Caenorhabditis elegans Dynein heavy chain, cytoplasmic (dhc-1)

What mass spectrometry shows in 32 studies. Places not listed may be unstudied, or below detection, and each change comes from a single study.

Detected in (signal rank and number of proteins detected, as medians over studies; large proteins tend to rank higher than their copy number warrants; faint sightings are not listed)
- whole animal	#210 of 4700 (4 studies, 110 to 270)
- young adult	#240 of 3000 (4 studies, 24 to 440)
- embryo	#210 of 1900 (1 study)
- dauer larva	#290 of 3100 (1 study)
- adult worm	#250 of 2100 (1 study)
- larva	#310 of 3300 (1 study)
- gonad	#420 of 2500 (1 study)
- intestine	#420 of 2100 (1 study)
- L4 larva	#860 of 3800 (2 studies, 530 to 1200)
- whole organism	#1100 of 4100 (6 studies, 290 to 1500)
- whole body	#1200 of 5100 (8 studies, middle half 340 to 1500)
- whole worm	#700 of 1400 (1 study)
- gravid adult	#1300 of 3400 (1 study)

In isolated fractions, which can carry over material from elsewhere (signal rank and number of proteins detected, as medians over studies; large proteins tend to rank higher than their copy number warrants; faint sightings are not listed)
- whole animal, insoluble fraction	#120 of 3900 (1 study)
- whole-animal lysate, insoluble fraction	#100 of 2700 (1 study)
- whole animal, polysomes	#420 of 2900 (1 study)
- whole-animal lysate, soluble fraction	#580 of 4000 (1 study)
- L4 larva, mitochondria	#1100 of 5900 (1 study)

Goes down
- soluble fraction of lysate from non-synchronized hsp-17 deletion Caenorhabditis elegans heated at 37 °C; added Sip1 vs no added chaperone: 5.2x (n=4)
- insoluble fraction of lysate from non-synchronized hsp-17 deletion Caenorhabditis elegans heated at 37 °C; added Sip1 vs no added chaperone: 1.7x (n=4)
- whole day 5 adult Caenorhabditis elegans worms; rpn-6 RNAi vs empty vector RNAi: quantified only in Vector RNAi (n=3)

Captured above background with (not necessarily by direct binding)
- immunoprecipitates from wild-type Caenorhabditis elegans at day 5 of adulthood; anti-Lys48-linked polyubiquitin IP vs anti-FLAG control IP: quantified only in K48 polyUb IP (n=3)
- anti-GFP immunoprecipitates from Caenorhabditis elegans animals; ENDU-2::EGFP pull-down vs control pull-down: quantified only in ENDU-2 IP (n=2)